Title: vps41 (Vacuolar protein sorting-associated protein 41 homolog), Danio rerio

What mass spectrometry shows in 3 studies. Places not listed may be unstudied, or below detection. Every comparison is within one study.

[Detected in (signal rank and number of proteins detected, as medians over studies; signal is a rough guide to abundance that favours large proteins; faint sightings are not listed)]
  embryo | #1300 of 7700 (1 study)
  retina | #730 of 1300 (1 study)
  PAC2 cells | #3400 of 6400 (1 study)